**Eukaryotic translation initiation factor 3 subunit E (LOC100284265) in Zea mays**

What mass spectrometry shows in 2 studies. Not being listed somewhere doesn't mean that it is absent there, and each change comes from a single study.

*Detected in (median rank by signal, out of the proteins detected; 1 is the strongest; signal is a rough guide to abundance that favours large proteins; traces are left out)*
- root [rank 1000 of 5200 (1 study)]
- leaf [rank 1000 of 1500 (1 study)]

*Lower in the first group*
- PEG osmotic stress vs control in tolerant line [leaves of popcorn maize seedlings of the osmotic-tolerant inbred line 1824-2]: 2.3-fold (n=3)